== PBANKA_1135100, 40S ribosomal protein S15, putative in Plasmodium berghei ==

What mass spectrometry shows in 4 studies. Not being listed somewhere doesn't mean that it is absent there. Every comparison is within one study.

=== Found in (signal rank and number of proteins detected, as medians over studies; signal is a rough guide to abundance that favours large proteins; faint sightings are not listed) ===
- zygotes	rank 250 of 1200 (1 study)
- schizonts	rank 310 of 1800 (1 study)
- salivary gland (Anopheles gambiae with Plasmodium berghei)	rank 890 of 3000 (1 study)

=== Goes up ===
- salivary glands of adult female Anopheles gambiae mosquitoes; Plasmodium berghei infection vs uninfected: quantified only in P. berghei infected (n=3)

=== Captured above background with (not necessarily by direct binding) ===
- anti-RFP pull-downs from Plasmodium berghei ANKA schizonts; mCherry-PP1c pull-down vs wild-type control pull-down: 2.4× (n=5)